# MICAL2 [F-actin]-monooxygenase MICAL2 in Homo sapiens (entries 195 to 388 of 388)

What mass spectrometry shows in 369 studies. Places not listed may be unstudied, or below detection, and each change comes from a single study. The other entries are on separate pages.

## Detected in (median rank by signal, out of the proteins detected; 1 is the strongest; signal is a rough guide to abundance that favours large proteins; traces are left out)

  liver metastasis; no. 3900 of 7000 (1 study)
  IMR-90 cells; no. 4100 of 7500 (1 study)
  HEL cells; no. 3500 of 5500 (1 study)
  HBEC3-KT cells; no. 3200 of 4600 (1 study)
  pancreatic tumor; no. 4300 of 8200 (2 studies, 3500 to 5100)
  MCF10A cells; no. 4100 of 7400 (3 studies, 2900 to 5500)
  bronchial epithelial cells (Homo sapiens with Severe acute respiratory syndrome-related coronavirus); no. 3500 of 5400 (1 study)
  HPAC cells; no. 3800 of 6100 (1 study)
  HaCaT cells (Homo sapiens with Human alphaherpesvirus 1); no. 3900 of 6600 (1 study)
  bronchial epithelial cells (Homo sapiens with Severe acute respiratory syndrome coronavirus 2); no. 3600 of 5400 (1 study)
  cultured breast cell line; no. 4100 of 6900 (1 study)
  MEG-01 cells; no. 4200 of 7300 (2 studies, 3700 to 4700)
  A549-ACE2 cells; no. 3900 of 6300 (1 study)
  MIA PaCa-2 cells; no. 4400 of 7700 (2 studies, 3000 to 5700)
  H441 cells; no. 4400 of 7700 (2 studies, 4300 to 4400)
  A549-ACE2 cells (Homo sapiens with Severe acute respiratory syndrome coronavirus 2); no. 4000 of 6300 (1 study)
  enteroids; no. 4000 of 6300 (1 study)
  EGI-1 cells; no. 3800 of 5800 (1 study)
  gastric cancer cell lines; no. 4400 of 7500 (1 study)
  SW1990 cells; no. 4200 of 7000 (1 study)
  luminal progenitor cells; no. 3800 of 5800 (1 study)
  DU145 cells; no. 4000 of 6200 (2 studies, 3900 to 4000)
  prostate cancer organoids; no. 4300 of 7100 (1 study)
  HFFF2 cells (Homo sapiens with Human betaherpesvirus 5); no. 4200 of 6800 (1 study)
  HFFF-TERT fibroblasts (Homo sapiens with human cytomegalovirus); no. 3900 of 5800 (1 study)
  testis; no. 3900 of 5700 (1 study)
  patient-derived tumoroids; no. 4200 of 6600 (1 study)
  myocardium; no. 4000 of 6000 (1 study)
  exocrine pancreas parenchyma; no. 4000 of 5900 (1 study)
  embryoid bodies; no. 5000 of 9000 (1 study)
  A549 cells (Homo sapiens with Human adenovirus C serotype 5); no. 3900 of 5600 (1 study)
  lung; no. 5200 of 9800 (2 studies, 5100 to 5300)
  MDA-MB-468 cells; no. 4800 of 8200 (2 studies, 3100 to 6400)
  NCI-H660 cells; no. 5100 of 9500 (1 study)
  glioma stem cells; no. 4400 of 7000 (1 study)
  metastatic pancreatic ductal adenocarcinoma tumor; no. 4400 of 7000 (1 study)
  iPSC-derived microglia; no. 4300 of 6500 (1 study)
  SK-MEL-147 cells; no. 4800 of 8000 (1 study)
  MCF7 and T47D cells; no. 4600 of 7400 (1 study)
  cancer cell lines; no. 4300 of 6600 (1 study)
  LNCaP cells; no. 5000 of 8800 (1 study)
  embryonic stem cells; no. 5100 of 9000 (1 study)
  synovial fibroblasts; no. 4200 of 6000 (1 study)
  H460 cells; no. 4400 of 6500 (1 study)
  pancreatic neuroendocrine neoplasm; no. 4600 of 7000 (1 study)
  KBM-7 cells; no. 4800 of 7500 (1 study)
  BT-20 cells; no. 4900 of 8100 (1 study)
  organotypic epidermis; no. 4500 of 6700 (1 study)
  A431 cells; no. 4900 of 7900 (1 study)
  HaCaT cells; no. 5100 of 8400 (3 studies, 3800 to 6700)
  cardiac organoids; no. 4600 of 6600 (1 study)
  HCT116 cells; no. 5400 of 8700 (3 studies, 3500 to 5900)
  H1299 cells; no. 5000 of 7500 (2 studies, 4700 to 5300)
  HEK293T cells; no. 5300 of 8200 (2 studies, 4200 to 6400)
  prostate cancer cells; no. 5400 of 8400 (2 studies, 4300 to 6500)
  SW1463 cells; no. 5500 of 8600 (1 study)
  colon organoids; no. 5200 of 7500 (1 study)
  HEK293 cells; no. 5200 of 7500 (3 studies, 2600 to 5700)
  Flp-In T-REx 293 cells; no. 5700 of 8300 (1 study)
  Merkel cell carcinoma xenograft tumor (Homo sapiens with Mus musculus); no. 6600 of 11000 (1 study)
  SK-MEL-28 cells; no. 6800 of 11000 (1 study)

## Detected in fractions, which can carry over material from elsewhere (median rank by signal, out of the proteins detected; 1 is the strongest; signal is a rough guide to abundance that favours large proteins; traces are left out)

  PC-3 cells, membranes; no. 620 of 4600 (1 study)
  fibroblasts, organelles (Homo sapiens with Murine respirovirus); no. 1100 of 6700 (1 study)
  fibroblasts, organelles; no. 1100 of 6700 (1 study)
  A549 cells, early endosomes (Homo sapiens with Influenza A virus); no. 1200 of 7400 (1 study)
  A549 cells, late endosomes (Homo sapiens with Influenza A virus); no. 1400 of 7200 (1 study)
  engineered vascular tissue, ECM-enriched extract (guanidine); no. 1600 of 7800 (1 study)
  fibroblasts, nucleus; no. 1600 of 6600 (1 study)
  glioblastoma cells, mitochondria-associated membranes; no. 1800 of 7500 (1 study)
  fibroblasts, nucleus (Homo sapiens with Murine respirovirus); no. 1700 of 6600 (1 study)
  engineered vascular tissue, soluble extract; no. 2200 of 8100 (1 study)

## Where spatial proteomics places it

  endoplasmic reticulum (UniProt gives nucleus and cytoplasm); THP-1 cells

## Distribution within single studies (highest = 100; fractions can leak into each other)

  thyroid cancer cells 100, kidney cancer cell lines 87, pleura cancer cell lines 81, central nervous system cancer cell lines 75, down to bone cancer cell lines 19
  SK-BR-3 cells 100, BT-549 cells 82, HCC1954 cells 56, HCC1937 cells 40, down to LCC2 cells 22
  SUM149PT cells 100, BT-20 cells 60, HCC1143 cells 59, CAL-51 cells 54, down to T47D cells 21
  MDA-MB-231 cells 100, BT-549 cells 36, MDA-MB-468 cells 25, SUM185PE cells 23, down to HCC2157 cells 17
  hepatic stellate cells 100, liver sinusoidal endothelial cells 13
  foreskin fibroblasts 100, embryoid bodies 13, induced pluripotent stem cells 12
  HT-29 cells 100, RKO cells 61, induced pluripotent stem cells 12
  foreskin fibroblasts 100, embryoid bodies 37, embryonic stem cells 34
  foreskin fibroblasts 100, embryoid bodies 40, embryonic stem cells 37
  RPMI-8402 cells 100, CCRF-CEM cells 82, COG-LL-332h cells 79, TMD5 cells 71, down to KARPAS-45 cells 13
  SU.86.86 cells 100, KYSE-270 cells 1, COR-L24 cells 1
  PNT2 cells membranes 100, Caco-2 cells membranes 21, SK-BR-3 cells membranes 13
  iPSC-derived endothelial cells 100, HUVEC 32
  SK-N-AS cells 100, CAL-33 cells 20, HEK293T cells 4
  RPE1 cells 100, U2OS cells 64, HCT116 cells 17, HEK293T cells 8
  LPS141 cells 100, BLM cells 70, NCI-H1975 cells 59, K562 cells 42, down to MCF7 cells 11
  AsPC-1 cells 100, PANC-1 cells 51, HPAC cells 26, SW1990 cells 20, down to MIA PaCa-2 cells 2
  U2OS cells 100, GAMG cells 75, A549 cells 47, RKO cells 5, down to HepG2 cells 1
  GIN28 cells 100, GIN31 cells 74, astrocytes 50, GIN8 cells 45
  GIN31 cells membranes 100, GIN28 cells membranes 93, GIN8 cells membranes 58, astrocytes membranes 36
  K562 cells 100, MOLM-16 cells 80, NOMO-1 cells 9
  fractions of HEK293T cells: REEP5-positive ER membrane vesicles 100, microsomes 17, whole 16
  fractions of MDA-MB-231 cells: small extracellular vesicles 100, blebbisomes 95, motile vesicles 57, large extracellular vesicles 39

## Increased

  20 µM E2 vs untreated — human BT474 breast cancer cells — 4x (n=4)
  polychromatophilic stage vs late basophilic stage — FACS-sorted erythroid cells from in vitro differentiation of human CD34+ hematopoietic stem and progenitor cells — 2x (n=4)
  orthochromatic stage vs polychromatophilic stage — FACS-sorted erythroid cells from in vitro differentiation of human CD34+ hematopoietic stem and progenitor cells — 2.1x (n=4)
  chloroquine vs untreated — human Hap1 cells — 2.8x (n=2)
  TGFB1 (10 ng/mL, 48 h) vs untreated — human HCCLM3 hepatocellular carcinoma cells — 2.5x (n=3)
  ATP5F1B knockout vs wild type — human HEK293 cells — 2.8x (n=3)
  hypoxia (1% O2, 1 week) vs normoxia (21% O2) — human HEK293 wild-type cells — 2.4x (n=3)
  Torin2 (24 h) vs DMSO — human HMC3 microglial cells — 1.7x (n=3)
  CD44 siRNA knockdown vs control — human Hs578T breast cancer cells — 1.4x (n=3)
  induced hepatocytes vs iPSCs, both control — induced hepatocytes differentiated from human iPSCs in culture vs human induced pluripotent stem cells — 4.5x (n=5)
  day 60 vs day 5 of maturation, wild type — human iPSC-derived cardiomyocytes — 8.1x (n=3)
  day 60 vs day 5 of maturation, cTnC D65A mutant — human iPSC-derived cardiomyocytes — 5x (n=3)
  day 11 of differentiation vs day 0 iPSCs — human Ff-I01 iPSCs differentiated into hepatocyte-like cells in 2D culture — 1.3x (n=3)
  day 13 of differentiation vs day 0 iPSCs — human Ff-I01 iPSCs differentiated into hepatocyte-like cells in 2D culture — 2.1x (n=3)
  day 17 of differentiation vs day 0 iPSCs — human Ff-I01 iPSCs differentiated into hepatocyte-like cells in 2D culture — 14x (n=2)
  day 21 of differentiation vs day 0 iPSCs — human Ff-I01 iPSCs differentiated into hepatocyte-like cells in 2D culture — 9x (n=3)
  erdafitinib-resistant vs parental — human JMSU1 bladder cancer cells — 2.4x (n=3)
  PMA vs untreated, in SNORD127-inactivated cells — human K562 cells with SNORD127 gene inactivated — 2.8x (n=3)
  PMA vs untreated, in SNORD98-inactivated cells — human K562 cells with SNORD98 gene inactivated — 2.9x (n=4)
  PMA vs untreated, in SNORD91A-inactivated cells — human K562 cells with SNORD91A gene inactivated — 2.1x (n=4)
  CL1-5 cell line vs CL1-0 cell line — membrane proteins from human lung adenocarcinoma cell lines — quantified only in CL1-5 (n=3)
  TGFb vs serum-free medium alone — human LX2 hepatic stellate cells — 1.6x (n=3)
  TGF-β1 vs untreated — human LX-2 hepatic stellate cell line lysates — 2.8x (n=6)
  TGF-β1 (10 days) vs untreated — human MCF10A cells — 1.7x (n=2)
  NEDD4 siRNA knockdown vs control siRNA — human MDA-MB-231 breast cancer cells — 1.5x (n=3)
  MDA-MB-231 triple-negative breast cancer cells vs non-tumorigenic MCF-10A cells — human MDA-MB-231 breast cancer cells vs human MCF-10A breast epithelial cells — 7.1x (n=9)
  radioresistant vs parental (radiosensitive) — human MDA-MB-231 triple-negative breast cancer cells — 1.6x (n=3)
  M1 polarization (LPS + IFN-gamma) vs M2 polarization (IL-4 + IL-13) — in vitro polarized macrophages derived from blood monocytes of healthy donors — 2.8x (n=3)
  BCL2 inhibitor (72 h) vs DMSO — human high-grade serous ovarian cancer cells — 4.5x (n=3)
  wheldone (1 µM, 24 h) vs DMSO — human OVCAR3 ovarian cancer cells — 1.5x (n=3)
  day 59 duct-like organoids vs day 13 pancreatic progenitors — pancreatic cells differentiated in vitro from human embryonic stem cell line HUES8 — 1.6x (n=3)
  PC3 prostate cancer cells vs benign RWPE-1 cells, both in MEM — human PC3 prostate cancer cells vs human RWPE-1 benign prostate epithelial cells — 4.1x (n=3)
  12 h after enzymatic dissociation vs undissociated monolayer — human induced pluripotent stem cell-derived retinal pigment epithelium monolayers — 4.8x (n=3)
  48 h after enzymatic dissociation vs undissociated monolayer — human induced pluripotent stem cell-derived retinal pigment epithelium monolayers — 3.6x (n=3)
  vemurafenib-resistant vs vemurafenib-sensitive parental cells — human RKO colon carcinoma cells — 5.3x (n=7)
  enlarged cells vs contact-inhibited cells, both in palbociclib for 6 days — human RPE1 cells arrested in G1 with palbociclib — 1.5x (n=3)
  KSFM vs MEM culture medium in RWPE-1 cells — human RWPE-1 benign prostate epithelial cells — 2.4x (n=3)
  10 µM TBBPA vs DMSO (8 days) — in vitro differentiated human SGBS adipocytes — 1.7x (n=4)
  500 nM decitabine vs untreated — human SKOV3-IP1 ovarian cancer cells — 1.7x (n=3)
  SW620 vs SW480 cells — human SW620 colorectal adenocarcinoma cells vs human SW480 colorectal adenocarcinoma cells — 1.3x (n=3)
  chronic vs acute stimulation at day 8 — in vitro stimulated primary human T cells — 2.6x (n=3)
  PMA-differentiated M0 macrophages vs undifferentiated THP-1 monocytes — PMA-differentiated human THP-1 macrophages vs human THP-1 cells — 2x (n=3)
  temozolomide for 10 days vs untreated — human U251 glioblastoma cells under continuous temozolomide treatment — 1.8x (n=5)
  temozolomide for 13 days vs untreated — human U251 glioblastoma cells under continuous temozolomide treatment — 1.6x (n=5)
  temozolomide for 21 days vs untreated — human U251 glioblastoma cells under continuous temozolomide treatment — 1.6x (n=5)
  Nutlin-3a (24 h) vs DMSO, in RFX7 knock-out cells — human U2OS osteosarcoma cells — 1.6x (n=10)
  1 mM glyoxal (48 h) vs untreated — primary human umbilical vein endothelial cells (HUVEC) — 1.7x (n=4)
  TBXT-inhibiting DARPin D4 vs control DARPin E3_5, both with non-targeting sgRNA — human UM-Chor1 chordoma cells expressing Cas9 — 1.6x (n=3)

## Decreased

  adrenocortical tumour vs normal adrenal tissue — adrenal gland tissue from children — 2.2x (n=32)
  SARS-CoV-2 infection (24 h) vs mock — human Calu-3 cells — 1.3x (n=3)
  rosiglitazone vs solvent control — adipocytes differentiated in culture from stromal vascular fraction cells of human subcutaneous adipose tissue — 3.2x (n=7)
  gefitinib-resistant HCC827/GR vs parental HCC827 — human HCC827 lung adenocarcinoma cells — 1.9x (n=3)
  NCGC-6782 (1 µM, 24 h) vs DMSO — human HT-1080 cells — 1.9x (n=4)
  chronic BRAF-inhibitor resistant vs parental, both DMSO-treated — human K029A melanoma cells — 16x (n=3)
  differentiation day 1 (24 h) vs proliferating myoblasts (day -1) — immortalized human KM155C25 skeletal muscle satellite cells — 1.5x (n=3)
  differentiation day 2 (48 h) vs proliferating myoblasts (day -1) — immortalized human KM155C25 skeletal muscle satellite cells — 2.1x (n=3)
  differentiation day 3 (72 h) vs proliferating myoblasts (day -1) — immortalized human KM155C25 skeletal muscle satellite cells — 2.3x (n=3)
  differentiation day 4 (96 h) vs proliferating myoblasts (day -1) — immortalized human KM155C25 skeletal muscle satellite cells — 2.4x (n=3)
  squamous cell carcinoma vs adenocarcinoma — early-stage non-small cell lung cancer tumours — 1.3x (n=32)
  large cell carcinoma vs adenocarcinoma — early-stage non-small cell lung cancer tumours — 1.5x (n=22)
  day 2 vs day 0 of adipogenic induction, no inhibitor — human mesenchymal stem cells during induced adipogenic differentiation — 2.4x (n=3)
  IGF1 supplementation vs none, day 3 of differentiation — primary human myotubes differentiated in culture from skeletal muscle myoblasts in serum-free medium — 3x (n=4)
  day 10 vs day 1 of differentiation, without IGF1 — primary human myotubes differentiated in culture from skeletal muscle myoblasts in serum-free medium — 6.6x (n=4)
  day 10 vs day 1 of differentiation, with IGF1 — primary human myotubes differentiated in culture from skeletal muscle myoblasts in serum-free medium — 5.2x (n=4)
  RMC-7977 (24 h) vs DMSO — human PANC-1 pancreatic cancer cells — 1.7x (n=3)
  RMC-7977 (168 h) vs DMSO — human PANC-1 pancreatic cancer cells — 1.6x (n=3)
  5 uM brequinar (7 days) vs DMSO — human PaTu-8902 pancreatic cancer cells — 1.4x (n=3)
  differentiation for 10 days vs undifferentiated, wild type — human SH-SY5Y neuroblastoma cells — 7.4x (n=3)
  MZ1-resistant vs parental — human SUM159 breast cancer cells — 1.6x (n=4)
  MVA infection (12 h) vs mock-infected (12 h) — PMA-differentiated human THP-1 macrophages — 1.3x (n=2)
  MVA infection with cytosine arabinoside (12 h) vs mock-infected (12 h) — PMA-differentiated human THP-1 macrophages — 1.3x (n=2)

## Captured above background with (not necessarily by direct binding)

  HA-SARS-CoV ORF9b pull-down vs control pull-down — anti-HA pull-downs from human A549 cells expressing HA-tagged viral proteins — 3.1x (n=4)
  TurboID-TMEM120A vs TurboID-NES — streptavidin pull-downs from ER membrane fractions of human HEK293T cells treated with oleic acid — 6.6x (n=3)
  FRMD3-V5 anti-V5 pull-down vs empty vector anti-V5 pull-down — anti-V5 immunoprecipitates from human HK-2 cells overexpressing FRMD3-V5 vs anti-V5 immunoprecipitates from human HK-2 cells transduced with empty vector — quantified only in FRMD3-V5 IP (n=3)
  IFNAR1-TurboID vs Lyn11-GFP-TurboID, both with IFN-α2 for 20 min — streptavidin pull-downs of biotinylated proteins from human MRC-5/hTERT lung fibroblasts expressing TurboID fusions — quantified only in IFNAR1 20 min (n=3)
  IFNAR1-TurboID vs Lyn11-GFP-TurboID, both with IFN-α2 for 60 min — streptavidin pull-downs of biotinylated proteins from human MRC-5/hTERT lung fibroblasts expressing TurboID fusions — quantified only in IFNAR1 60 min (n=3)
  ZDHHC15(Y184G) vs wild-type ZDHHC15, both labelled with 20-cPr probe — probe-labelled, click-enriched proteins from human PANC-1 cells overexpressing ZDHHC15 — 2.8x (n=4)
  ZDHHC20(Y181G) vs wild-type ZDHHC20, both labelled with 18-Bz probe — probe-labelled, click-enriched proteins from human PANC-1 cells overexpressing ZDHHC20 — quantified only in Y181G mutant (n=4)
  BirA*-KRasG12V pull-down vs BirA* alone, cells on plastic dishes — streptavidin pull-downs from a human pancreatic cell line (KP4, Suit-2 or h6c7) expressing BirA* constructs — quantified only in KRas plastic (n=3)
  Flag-VHL pull-down vs control pull-down — anti-FLAG pull-downs from human RCC4 cells — quantified only in Flag-VHL (n=3)

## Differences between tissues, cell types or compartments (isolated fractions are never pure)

  blood outgrowth endothelial cells vs umbilical vein endothelial cells, both untreated — Homo sapiens — 2.3x higher (n=3)
  cancer-associated fibroblasts vs cancer cell lines — Homo sapiens — 6.7x higher (n=3)
  fibroblasts vs iPSCs — Homo sapiens — 8x higher (n=3)
  foreskin fibroblasts vs H9 embryonic stem cells — Homo sapiens — 2.9x higher (n=3)
  foreskin fibroblasts vs HS980 embryonic stem cells — Homo sapiens — 2.7x higher (n=3)
  nuclear vs cytoplasmic fraction, mock-infected — Homo sapiens foreskin fibroblasts — 7.5x lower (n=3)
  HepG2 cells vs PH5CH hepatocytes — Homo sapiens — 14x lower (n=3)
  HT-29 cells vs iPSCs — Homo sapiens — 7.9x higher (n=3)
  MoVes vs small EVs — extracellular vesicles from human MDA-MB-231 breast cancer cells — 1.7x lower (n=3)
  RKO cells vs iPSCs — Homo sapiens — 4.8x higher (n=3)

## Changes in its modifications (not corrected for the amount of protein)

  S1668 phosphorylation (O94851): 10% serum (10 min) vs untreated — human BT-474 cells — 3.8x lower (n=4)
  S515 phosphorylation (O94851): CT45 siRNA vs control siRNA, carboplatin — human 59M ovarian cancer cells — 2.4x lower (n=4)
  S515 phosphorylation (O94851): MRTX1257 (24 h) vs DMSO — human NCI-H358 lung cancer cells — 1.5x lower (n=4)
  S643 phosphorylation (O94851): 10% serum (10 min) vs untreated — human cardiac myocytes (HCM) in culture — 3.5x lower (n=4)
  S696 phosphorylation (O94851): okadaic acid vs untreated — human retinal pigment epithelial cells — 3.5x higher (n=3)
  S696 phosphorylation (O94851): kinase-dead DYRK1A(K188R)-SFB vs wild-type DYRK1A-SFB overexpression — human RPE-1 retinal pigment epithelial cells — 1.5x lower (n=4)
  S705 phosphorylation (O94851): vvDD-IL2 vaccinia virus infection vs mock — human PANC-1 pancreatic carcinoma cells — 1.9x higher (n=4)
  S982 phosphorylation (O94851): 10% serum (10 min) vs untreated — human cardiac myocytes (HCM) in culture — 10x higher (n=4)
  T657 phosphorylation (O94851): 10% serum (10 min) vs untreated — human cardiac myocytes (HCM) in culture — 1.6x lower (n=4)